# Bos taurus Hormone-sensitive lipase (LIPE)

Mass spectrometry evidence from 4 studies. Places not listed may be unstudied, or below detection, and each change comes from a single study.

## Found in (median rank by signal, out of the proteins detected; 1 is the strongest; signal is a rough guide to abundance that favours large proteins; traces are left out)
- sperm; rank 760 of 1700 (3 studies, 740 to 1100)
- kidney; rank 2800 of 5200 (1 study)

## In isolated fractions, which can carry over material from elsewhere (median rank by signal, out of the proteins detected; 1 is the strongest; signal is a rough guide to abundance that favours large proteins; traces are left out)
- seminal plasma, extracellular vesicles; rank 310 of 1800 (1 study)